## Enterococcus faecalis yidC (Membrane protein insertase YidC) [Q82YV1]

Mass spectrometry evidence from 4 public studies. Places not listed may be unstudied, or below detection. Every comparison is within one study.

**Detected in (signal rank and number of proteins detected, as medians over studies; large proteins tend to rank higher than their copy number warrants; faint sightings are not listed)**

• cultured cells [no. 870 of 1700 (1 study)]
• biofilm (Proteus mirabilis with Enterococcus faecalis) [no. 1600 of 5000 (1 study)]

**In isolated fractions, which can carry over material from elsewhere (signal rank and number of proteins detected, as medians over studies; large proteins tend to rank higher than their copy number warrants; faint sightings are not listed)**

• cultured cells, soluble fraction [no. 410 of 1500 (1 study)]

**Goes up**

• 4 h vs 1 h after dilution into fresh BHI [Enterococcus faecalis OG1RF cultures in BHI broth]: 1.6× (n=3)
• 6 h vs 1 h after dilution into fresh BHI [Enterococcus faecalis OG1RF cultures in BHI broth]: 1.7× (n=3)